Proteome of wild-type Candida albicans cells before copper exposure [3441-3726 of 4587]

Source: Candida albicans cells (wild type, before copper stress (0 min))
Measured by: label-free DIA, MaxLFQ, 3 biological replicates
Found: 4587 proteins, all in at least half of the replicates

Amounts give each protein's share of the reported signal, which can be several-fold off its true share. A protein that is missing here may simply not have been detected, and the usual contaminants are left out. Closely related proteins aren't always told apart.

rank	symbol	accession	protein	share (ppm)
3441	SPC72	Q5AGV5	Mto2p-binding domain-containing protein	8.2
3442	LAC1	A0A1D8PKA5	Lac1p	8.2
3443	RGD3	A0A1D8PTI9	Rgd3p	8.2
3444	LAS1	A0A1D8PHK8	rRNA-processing protein	8.2
3445	SQS1	Q59UG4	Protein SQS1	8.2
3446	CAALFM_C306490WA	A0A1D8PKI3	Acetyltransferase	8.2
3447	ZDS1	A0A1D8PM39	Zds1p	8.2
3448	CAALFM_CR06930WA	A0A1D8PTB7	Uncharacterized protein	8.2
3449	PIKA	Q9UW24	Phosphatidylinositol 4-kinase PIK1a	8.2
3450	CAALFM_C403920WA	A0A1D8PLX6	UBX domain-containing protein	8.2
3451	KIC1	Q59LK7	non-specific serine/threonine protein kinase	8.2
3452	CAALFM_C206800CA	Q59Z67	Uncharacterized protein	8.1
3453	CAALFM_C206710WA	A0A1D8PHU5	NAD-dependent epimerase/dehydratase domain-containing protein	8.1
3454	CAALFM_C207640WA	Q59U90	SH3 domain-containing protein	8.1
3455	SIR2	O59923	NAD-dependent histone deacetylase SIR2	8.1
3456	CAALFM_C301510WA	A0A1D8PJ98	Phosphatidate phosphatase	8.1
3457	DFR1	Q5A5E0	Dihydrofolate reductase	8.1
3458	NGS1	A0A1D8PRM0	Ngs1p	8.1
3459	COX16	Q5ACH7	Cytochrome c oxidase assembly protein COX16, mitochondrial	8.1
3460	CAALFM_CR04330WA	A0A1D8PSQ8	Uncharacterized protein	8.1
3461	CAALFM_CR00880WA	Q5A862	Uncharacterized protein	8.1
3462	OXR1	Q5AEM5	Oxidation resistance protein 1	8.1
3463	CAALFM_C504050WA	A0A1D8PNV5	SMP-LTD domain-containing protein	8.1
3464	MVB12	A0A1D8PSU3	Mvb12p	8.1
3465	CAALFM_C110440WA	A0A1D8PEU5	Fibronectin type-III domain-containing protein	8.1
3466	CAALFM_C100530CA	Q5ABB5	Bul1 N-terminal domain-containing protein	8
3467	SPT20	Q5A2B9	Transcription factor SPT20	8
3468	SET6	Q59VZ3	Set6p	8
3469	CAALFM_C503840WA	A0A1D8PNT8	Thiamine pyrophosphokinase	8
3470	CAALFM_C304460WA	Q5ANK4	Uncharacterized protein	8
3471	KSP1	Q59WD8	Serine/threonine protein kinase	8
3472	TRY3	Q5A1M4	Transcriptional regulator of yeast form adherence 3	8
3473	CAALFM_C602420WA	Q59S57	Phosphatidylglycerol phospholipase	8
3474	CAALFM_C603590CA	A0A1D8PQ79	DUF3074 domain-containing protein	8
3475	CAALFM_C210680WA	Q5A5Q3	Transcription initiation factor TFIID subunit 8	8
3476	CAALFM_CR01670WA	A0A1D8PS17	C3HC-type domain-containing protein	7.9
3477	CAALFM_C701150WA	A0A1D8PQS1	Extradiol ring-cleavage dioxygenase class III enzyme subunit B domain-containing protein	7.9
3478	ATG8	P0C075	Autophagy-related protein 8	7.9
3479	CAALFM_C502040WA	A0A1D8PNE8	Protoheme IX farnesyltransferase, mitochondrial	7.9
3480	NPR3	Q5A319	Nitrogen permease regulator 3	7.9
3481	CAALFM_C503300CA	A0A1D8PNM5	Uncharacterized protein	7.9
3482	CAALFM_C303740WA	Q59SS6	Uncharacterized protein	7.9
3483	PEX17	A0A1D8PI79	Pex17p	7.9
3484	CAALFM_C102900CA	A0A1D8PCV3	mRNA splicing protein	7.9
3485	BUD5	A0A1D8PTC8	Ras family guanine nucleotide exchange factor	7.9
3486	BMT2	Q59ZI0	25S rRNA adenine-N(1) methyltransferase	7.9
3487	CAALFM_CR09350CA	A0A1D8PTZ5	Thiaminase-2/PQQC domain-containing protein	7.8
3488	SET1	Q5ABG1	Histone-lysine N-methyltransferase, H3 lysine-4 specific	7.8
3489	CAALFM_C700210CA	A0A1D8PQI3	Telomere length regulation protein conserved domain-containing protein	7.8
3490	GSG1	A0A1D8PFH1	Gsg1p	7.8
3491	SGF11	Q5A4H4	SAGA-associated factor 11	7.8
3492	CAALFM_C404510WA	A0A1D8PM51	Transcription factor TFIIIC subunit	7.8
3493	CAALFM_C304410CA	Q5ANL3	RSE1/DDB1/CPSF1 C-terminal domain-containing protein	7.8
3494	AEP3	A0A1D8PFY1	Uncharacterized protein	7.8
3495	CAALFM_CR02120CA	Q5A954	C2H2-type domain-containing protein	7.8
3496	CAALFM_C604550CA	Q59RH2	STAS domain-containing protein	7.8
3497	NUP	Q5AGW8	Purine nucleoside permease	7.8
3498	CAALFM_C105320CA	A0A1D8PDI2	Trafficking protein particle complex II-specific subunit 65 IgD3 domain-containing protein	7.8
3499	HUB1	A0A1D8PM82	Ubiquitin-like modifier HUB1	7.7
3500	CAALFM_C109610WA	Q5APE1	Tyrosine-protein phosphatase domain-containing protein	7.7
3501	CAALFM_C111560CA	A0A1D8PF73	EngB-type G domain-containing protein	7.7
3502	FAD1	A0A1D8PED9	FAD synthase	7.7
3503	CAALFM_C400320CA	A0A1D8PL05	RING-type E3 ubiquitin transferase	7.7
3504	CAALFM_C203780CA	A0A1D8PGZ0	Phosphoprotein phosphatase	7.7
3505	MNN21	Q59KJ7	Alpha-1,2-mannosyltransferase MNN21	7.7
3506	LCB4	Q5A3L3	Sphinganine kinase	7.7
3507	CAALFM_CR08470WA	Q5A348	N-glycosylation protein EOS1	7.7
3508	ZCF27	A0A1D8PLA4		7.7
3509	CAALFM_C402160CA	A0A1D8PLH5	ABC1 atypical kinase-like domain-containing protein	7.7
3510	CAALFM_C304360WA	A0A1D8PJZ9	Chloride channel protein	7.7
3511	CAALFM_C110920WA	A0A1D8PF03	Transcription factor TFIIIC subunit	7.6
3512	HIR2	Q5AGM0	Protein HIR2	7.6
3513	CAALFM_CR04940WA	A0A1D8PSW5	Uncharacterized protein	7.6
3514	CAALFM_CR04120CA	A0A1D8PSP4	Mismatch repair ATPase	7.6
3515	CAALFM_C109210CA	A0A1D8PEJ7	Basic amino acid transporter	7.6
3516	CAALFM_C109220WA	Q5API4	Major facilitator superfamily (MFS) profile domain-containing protein	7.6
3517	CRZ1	Q5A4H5	Transcriptional regulator CRZ1	7.6
3518	CAALFM_C302720WA	A0A1D8PJH4	Cyclin	7.6
3519	FLC3	A0A1D8PI48	Flc3p	7.6
3520	CAALFM_C503170CA	A0A1D8PNL5	Protein NBA1	7.6
3521	CAALFM_C600430CA	Q59RK0	MHD domain-containing protein	7.6
3522	RNR3	A0A1D8PT08	Ribonucleoside-diphosphate reductase	7.6
3523	PSF1	Q59S42	DNA replication complex GINS protein PSF1	7.6
3524	RAD54	Q5AKX3	DNA-dependent ATPase	7.6
3525	RNH35	Q5AGX6	Ribonuclease	7.6
3526	SLY41	A0A1D8PPF3	Sly41p	7.6
3527	RBD2	Q5AH12	Rhomboid-type serine protease 2	7.6
3528	CAALFM_CR06780WA	A0A1D8PTA8	Transcriptional regulatory protein SDS3	7.6
3529	CAALFM_C406940CA	A0A1D8PMQ7	Uncharacterized protein	7.6
3530	CAALFM_C306610WA	A0A1D8PKJ5	Uncharacterized protein	7.5
3531	CAALFM_C407240WA	A0A1D8PMT7	Late Golgi vesicles protein	7.5
3532	CAALFM_C103990WA	A0A1D8PD55	AN1-type domain-containing protein	7.5
3533	CAALFM_C204330CA	Q59TB0	NAD(P)-binding protein	7.5
3534	CAALFM_C209870WA	Q59YG2	Uncharacterized protein	7.5
3535	CAALFM_C114170WA	A0A1D8PFW5	RBR-type E3 ubiquitin transferase	7.5
3536	ORC3	Q59SS7	Origin recognition complex subunit 3	7.5
3537	SUS1	Q5ADP6	Transcription and mRNA export factor SUS1	7.5
3538	CAALFM_C102030CA	Q59TA9	Cytochrome b5 heme-binding domain-containing protein	7.5
3539	CAALFM_CR06230WA	A0A1D8PT85	Cation efflux protein transmembrane domain-containing protein	7.5
3540	VID21	Q5A119	Chromatin modification-related protein EAF1	7.5
3541	CAALFM_C603180CA	A0A1D8PQ35	Arrestin C-terminal-like domain-containing protein	7.4
3542	ECM3	A0A1D8PGN3	ATPase	7.4
3543	CAALFM_C400060WA	A0A1D8PL00	glutathione-specific gamma-glutamylcyclotransferase	7.4
3544	CAALFM_C111610CA	A0A1D8PFA3	AB hydrolase-1 domain-containing protein	7.4
3545	TPC1	Q59Q36	Mitochondrial thiamine pyrophosphate carrier 1	7.4
3546	SNX41	Q5AD73	Sorting nexin-41	7.4
3547	CAALFM_C601340CA	A0A1D8PPL4	Phosphatidylglycerophosphatase	7.4
3548	CAALFM_C114250CA	A0A1D8PFX9	Uncharacterized protein	7.4
3549	CAALFM_C400610WA	A0A1D8PL48	Uncharacterized protein	7.4
3550	YPI2	Q59ZU1	Type 1 phosphatases regulator YPI2	7.4
3551	CAALFM_C305860CA	A0A1D8PKB3	25S rRNA (Uracil2634-N3)-methyltransferase	7.4
3552	SCW11	A0A1D8PNW1	Glucan endo-1\3-beta-D-glucosidase	7.4
3553	GIG1	Q59VM7	N-acetylglucosamine-induced protein 1	7.4
3554	CAALFM_C200290WA	Q5ACW3	J-type chaperone	7.3
3555	CAALFM_C206790WA	Q59Z68	U2 snRNP complex subunit	7.3
3556	ATG18	Q5ABA6	Autophagy-related protein 18	7.3
3557	CAALFM_C500250CA	Q5A4X6	SRR1-like domain-containing protein	7.3
3558	CAALFM_C102440CA	A0A1D8PCR2	Ubiquitin thioesterase OTU	7.3
3559	PTK2	Q5A4M7	non-specific serine/threonine protein kinase	7.3
3560	REX3	Q5AL29	RNA exonuclease 3	7.3
3561	GPI11	Q5AFT2	Glycosylphosphatidylinositol anchor biosynthesis protein 11	7.3
3562	HIR3	Q5ADX2	Histone transcription regulator 3 homolog	7.3
3563	CAALFM_C108800WA	Q5APM8	SUN-like protein 1	7.3
3564	RTK1	A0A1D8PK98	non-specific serine/threonine protein kinase	7.3
3565	CAALFM_C603290WA	A0A1D8PQ51	Zinc finger PHD-type domain-containing protein	7.3
3566	ATG17	Q5AI71	Autophagy-related protein 17	7.3
3567	MID1	A0A1D8PNU4	Mid1p	7.3
3568	UGA2	Q59T88	Succinate-semialdehyde dehydrogenase	7.3
3569	CAALFM_C106320WA	A0A1D8PDU5	Uncharacterized protein	7.3
3570	TRM12	A0A1D8PKC5	tRNA wybutosine-synthesizing protein 2	7.3
3571	ISA2	Q5ADN0	Isa2p	7.3
3572	CAALFM_C700450CA	A0A1D8PQK3	SGF29 C-terminal domain-containing protein	7.2
3573	BUD2	Q5A506	GTPase activating protein BUD2	7.2
3574	QDR2	Q59YT1	MFS antiporter QDR2	7.2
3575	CAALFM_C702630WA	Q59LZ4	Arrestin-like N-terminal domain-containing protein	7.2
3576	SSY5	Q5A341	Ssy5p	7.2
3577	CAALFM_C202960CA	A0A1D8PGX0	S-adenosylmethionine-dependent methyltransferase	7.2
3578	ULP1	Q5AEB5	Ulp1p	7.2
3579	CAALFM_C500050WA	A0A1D8PMU0	Genetic interactor of prohibitin 5, mitochondrial	7.2
3580	CAALFM_CR04750WA	A0A1D8PSU1	Uncharacterized protein	7.2
3581	YMC2	A0A1D8PED5	Mitochondrial thiamine pyrophosphate carrier 1	7.2
3582	PEX12	A0A1D8PGB2	Peroxisome assembly protein 12	7.2
3583	PRK1	Q5A961	Actin-regulating kinase PRK1	7.2
3584	GYP1	Q5A679	Oxidant-induced cell-cycle arrest protein 5	7.1
3585	CAALFM_C600310WA	A0A1D8PPB6	Ubiquitin ligase complex subunit	7.1
3586	PRP5	Q5ADL0	Pre-mRNA-processing ATP-dependent RNA helicase PRP5	7.1
3587	CAALFM_C105010CA	A0A1D8PDF5	PAQR-type receptor	7.1
3588	CAALFM_C104580CA	Q59RB0	Uncharacterized protein	7.1
3589	PEP3	A0A1D8PQ14	Tethering complex subunit	7.1
3590	CWC25	Q59LQ5	Pre-mRNA-splicing factor CWC25	7.1
3591	CAALFM_C503950WA	A0A1D8PNU9	Oxidant-induced cell-cycle arrest protein 5	7.1
3592	GEM1	Q5ABR2	Mitochondrial Rho GTPase 1	7.1
3593	PKH3	A0A1D8PPB9	non-specific serine/threonine protein kinase	7.1
3594	CAALFM_C204520CA	Q59TD2	Uncharacterized protein	7.1
3595	CAALFM_C111910WA	Q5A3J4	Uncharacterized protein	7.1
3596	INO4	A0A1D8PH18	Ino4p	7
3597	CAALFM_C106510CA	Q5AAP8	Major facilitator superfamily (MFS) profile domain-containing protein	7
3598	CAC2	A0A1D8PNS7	Cac2p	7
3599	CDC7	A0A1D8PHD2	non-specific serine/threonine protein kinase	7
3600	CAALFM_CR01320CA	A0A1D8PRZ2	STAS domain-containing protein	7
3601	IFE1	A0A1D8PDC5	Dehydrogenase	7
3602	CAALFM_C603330CA	A0A1D8PQ52	PX domain-containing protein	7
3603	FGR16	Q59WJ8	Pre-mRNA-splicing factor 38	7
3604	ZCF29	A0A1D8PRB7		7
3605	QRI7	A0A1D8PL67	N(6)-L-threonylcarbamoyladenine synthase	7
3606	RAD52	Q59NG2	DNA repair and recombination protein RAD52	6.9
3607	CAALFM_CR02060WA	A0A1D8PS44	Phosphomutase	6.9
3608	PHO13	A0A1D8PIG2	4-nitrophenylphosphatase	6.9
3609	ZTA1	Q59Z38	Probable quinone oxidoreductase	6.9
3610	PAN3	Q5AK10	PAN2-PAN3 deadenylation complex subunit PAN3	6.9
3611	CAALFM_CR09810WA	A0A1D8PU26	Uncharacterized protein	6.9
3612	Ca22chr1A_C	C1_10230c		6.9
3613	CFL2	A0A1D8PME3	Cfl2p	6.9
3614	FEN12	A0A1D8PGU2	Elongation of fatty acids protein	6.9
3615	ZCF17	A0A1D8PCF5		6.9
3616	REX4	Q5A3Q0	RNA exonuclease 4	6.9
3617	CHT4	Q5AM60	Chitinase 4	6.9
3618	CAALFM_C701880CA	Q5AH06	Mitochondrial thiamine pyrophosphate carrier 1	6.9
3619	SEC20	A0A1D8PPX8	Sec20p	6.9
3620	CAALFM_C107400CA	Q59WE1	Uncharacterized protein	6.9
3621	GTF1	Q59X39	Glutamyl-tRNA(Gln) amidotransferase subunit F, mitochondrial	6.9
3622	CTF1	A0A1D8PGH7	Ctf1p	6.9
3623	GPI14	Q5AMR5	GPI mannosyltransferase 1	6.8
3624	CAALFM_C305090CA	Q5ANC3	Uncharacterized protein	6.8
3625	CAALFM_C112670CA	A0A1D8PFI2	U4/U6-U5 snRNP complex subunit	6.8
3626	CDC25	P43069	Cell division control protein 25	6.8
3627	CAALFM_C201510CA	A0A1D8PGE9	tRNA(adenine(34)) deaminase	6.8
3628	MLH1	Q59SL0	Mismatch repair ATPase	6.8
3629	CAALFM_CR04870CA	A0A1D8PSW6	Aldehyde dehydrogenase domain-containing protein	6.8
3630	CAALFM_C207110CA	A0A1D8PHT8	Uncharacterized protein	6.8
3631	GRC3	Q59U11	Polynucleotide 5'-hydroxyl-kinase GRC3	6.8
3632	CAALFM_C401280CA	A0A1D8PL91	SURP motif domain-containing protein	6.8
3633	PEX2	Q59ZH3	Ubiquitin-protein ligase peroxin 2	6.8
3634	WAR1	Q59VQ8	Transcriptional regulator WAR1	6.8
3635	CAS1	A0A1D8PF81	DNA helicase	6.8
3636	TPO5	A0A1D8PH79	Tpo5p	6.8
3637	CAALFM_C704090CA	A0A1D8PRJ0	AB hydrolase-1 domain-containing protein	6.8
3638	CAALFM_C303210WA	Q5AEE8	Uncharacterized protein	6.8
3639	PDR6	A0A1D8PG38	Pdr6p	6.7
3640	FCR3	A0A1D8PN91	Fcr3p	6.7
3641	FCY2	A0A1D8PJQ2	Fcy2p	6.7
3642	CAALFM_C204340CA	Q59TB1	Gluconokinase	6.7
3643	CAALFM_CR03310CA	A0A1D8PSG9	C3H1-type domain-containing protein	6.7
3644	HSP31	Q59VZ4	Hsp31p	6.7
3645	MDS3	Q5ADT1	Negative regulator of sporulation MDS3	6.7
3646	VPS23	Q59WF8	Ubiquitin-binding ESCRT-I subunit protein	6.7
3647	ZCF2	A0A1D8PDI4		6.7
3648	CAALFM_C602250WA	Q59S74	rRNA methyltransferase 2, mitochondrial	6.7
3649	CAALFM_C501420WA	A0A1D8PN67	Uncharacterized protein	6.7
3650	CAALFM_C702220CA	A0A1D8PR30	non-specific serine/threonine protein kinase	6.7
3651	CAALFM_C103840WA	A0A1D8PD42	Uncharacterized protein	6.7
3652	BNI4	A0A1D8PD43	Bni4p	6.7
3653	CAALFM_C207430CA	A0A1D8PI06	Trifunctional uridine nucleosidase/nicotinamide riboside hydrolase/nicotinic acid riboside hydrolase	6.6
3654	CAALFM_CR05210WA	A0A1D8PT10	Uncharacterized protein	6.6
3655	CAALFM_C307120WA	Q5ADQ3	Protein HRI1	6.6
3656	CAALFM_C107010WA	Q5AAV4	Uncharacterized protein	6.6
3657	ARP6	Q5AP59	Actin-like protein ARP6	6.6
3658	CAALFM_C501710CA	A0A1D8PN78	Uncharacterized protein	6.6
3659	CAALFM_C302120WA	A0A1D8PJD5	ACB domain-containing protein	6.6
3660	CAALFM_C504310WA	A0A1D8PNX6	Uncharacterized protein	6.6
3661	CAALFM_CR01710WA	Q5A9A1	G-patch domain-containing protein	6.6
3662	RPM2	A0A1D8PDF0	Ribonuclease P	6.6
3663	CDC27	A0A1D8PRX3	Anaphase promoting complex subunit	6.6
3664	CAALFM_C407080CA	A0A1D8PMR4	Centrosomin N-terminal motif 1 domain-containing protein	6.5
3665	CAALFM_C602990WA	A0A1D8PQ16	Uncharacterized protein	6.5
3666	CAALFM_C205580WA	Q59T47	Uncharacterized protein	6.5
3667	PPE1	Q5ALW7	Protein phosphatase methylesterase 1	6.5
3668	CAALFM_C306150WA	A0A1D8PKE5	C2H2-type domain-containing protein	6.5
3669	CAALFM_C600900CA	Q59WW1	Uncharacterized protein	6.5
3670	CAALFM_C601300WA	A0A1D8PPL6	Acyltransferase	6.5
3671	PHO81	A0A1D8PRR1	Pho81p	6.4
3672	SAC3	A0A1D8PGL7	Nuclear mRNA export factor	6.4
3673	ARE2	Q59Z52	O-acyltransferase	6.4
3674	ESP1	A0A1D8PCM0	separase	6.4
3675	CAALFM_C503370CA	Q59QT1	Mlc2p	6.4
3676	CAALFM_C304690CA	Q5ANH4	Uncharacterized protein	6.4
3677	PXA2	A0A1D8PFB0	ATP-binding cassette long-chain fatty acid transporter	6.4
3678	AVT4	A0A1D8PF84	Avt4p	6.4
3679	CAALFM_C105900WA	A0A1D8PDN5	Uncharacterized protein	6.3
3680	CDC43	A0A1D8PSW8	Geranylgeranyl transferase type-1 subunit beta	6.3
3681	CAALFM_C307280CA	Q5ADS1	ENTH domain-containing protein	6.3
3682	MMM1	Q59SI5	Maintenance of mitochondrial morphology protein 1	6.3
3683	CAALFM_C403750CA	A0A1D8PLX1	Peptide chain release factor 1, mitochondrial	6.3
3684	CAALFM_C204320WA	A0A1D8PH44	Uncharacterized protein	6.3
3685	ALG14	Q5A5N6	UDP-N-acetylglucosamine transferase subunit ALG14	6.3
3686	PRP4	A0A1D8PU02	U4/U6-U5 snRNP complex subunit	6.3
3687	RAD16	Q5AI84	DNA repair protein	6.2
3688	EXG2	Q5AIA1	Glucan 1,3-beta-glucosidase 2	6.2
3689	CAALFM_C601950CA	A0A1D8PPS7	Uncharacterized protein	6.2
3690	SAS2	Q5ACY2	histone acetyltransferase	6.2
3691	CAALFM_C401470WA	A0A1D8PLC7	SCF ubiquitin ligase complex subunit	6.2
3692	AGO1	A0A1D8PMK0	Ago1p	6.2
3693	CAALFM_C102940CA	Q5AI68	Uncharacterized protein	6.2
3694	CAF17	Q5AEF0	Iron-sulfur cluster assembly factor IBA57 homolog, mitochondrial	6.2
3695	ADR1	Q5AF56	Transcriptional regulator ADR1	6.2
3696	CAALFM_C402450WA	A0A1D8PLK0	Thioredoxin domain-containing protein	6.2
3697	HOT1	A0A1D8PCG5	Transcription activator GCR1-like domain-containing protein	6.2
3698	CAALFM_C100920WA	Q5ABF8	C2 domain-containing protein	6.1
3699	SPT23	A0A1D8PIM6	Spt23p	6.1
3700	CAALFM_C505150CA	A0A1D8PP54	Protein-lysine N-methyltransferase	6.1
3701	CAALFM_C205380WA	A0A1D8PHD9	Gag1-like clamp domain-containing protein	6.1
3702	CTR2	A0A1D8PEE7	Copper transport protein	6.1
3703	HNT2	A0A1D8PKG2	Bis(5'-adenosyl)-triphosphatase	6.1
3704	CAALFM_C700610CA	A0A1D8PQM8	DUF155 domain-containing protein	6.1
3705	CAALFM_C503670CA	A0A1D8PNQ3	Class II aldolase/adducin N-terminal domain-containing protein	6.1
3706	ALG9	A0A1D8PE04	Mannosyltransferase	6.1
3707	CAALFM_C305540CA	A0A1D8PKA1	RRM domain-containing protein	6.1
3708	RIM20	Q9UW12	pH-response regulator protein palA/RIM20	6.1
3709	CAALFM_CR05330WA	A0A1D8PSY6	Uncharacterized protein	6.1
3710	CAALFM_C208720WA	A0A1D8PIC9	INO80 complex subunit B-like conserved region domain-containing protein	6.1
3711	CAALFM_C703820CA	A0A1D8PRF8	DUF4259 domain-containing protein	6.1
3712	CAALFM_CR09410WA	A0A1D8PTY3	Leucine-rich repeat-containing protein	6.1
3713	CAALFM_C303670WA	A0A1D8PJR4	HDA1 complex subunit 2	6.1
3714	CAALFM_C703260CA	Q5A5F3	Peroxisomal membrane protein 4	6.1
3715	CAALFM_C209610WA	A0A1D8PIH9	Mitochondrial thiamine pyrophosphate carrier 1	6.1
3716	ANT1	Q5AAQ7	Mitochondrial thiamine pyrophosphate carrier 1	6.1
3717	GNP2	A0A1D8PU37	Amino acid permease/ SLC12A domain-containing protein	6.1
3718	CAALFM_C304120CA	Q5ANP4	Uncharacterized protein	6.1
3719	MUC1	A0A1D8PL32	Muc1p	6.1
3720	CAALFM_C403190WA	A0A1D8PLS0	FAD/NAD(P)-binding domain-containing protein	6
3721	CAALFM_C500400CA	Q5A4Z7	Uncharacterized protein	6
3722	CAALFM_C203970WA	A0A1D8PH07	Uncharacterized protein	6
3723	MNR2	Q59UQ3	Mg(2+) transporter	6
3724	CAALFM_C200740CA	Q5AD17	AB hydrolase-1 domain-containing protein	6
3725	CAALFM_CR10130WA	A0A1D8PU54	ER membrane protein complex subunit 10	6
3726	CAALFM_C407220CA	A0A1D8PMS8	Sister chromatid cohesion protein	6